## CGR1 – rRNA-processing protein CGR1, Saccharomyces cerevisiae

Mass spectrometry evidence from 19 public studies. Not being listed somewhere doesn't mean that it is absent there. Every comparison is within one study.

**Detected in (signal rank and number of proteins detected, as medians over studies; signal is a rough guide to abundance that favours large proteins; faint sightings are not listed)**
  cultured cells: no. 2000 of 4000 (17 studies, middle half 1700 to 2200)

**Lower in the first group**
  Zeocin vs untreated, in wild-type cells — chromatin fraction of alpha-factor G1-arrested Saccharomyces cerevisiae cells — 1.7x (n=3)

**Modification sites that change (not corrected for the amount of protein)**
  S43 phosphorylation (P53188): 8 days of starvation vs exponential growth, both untreated — Saccharomyces cerevisiae cells grown in SD medium — 2.3x lower (n=3)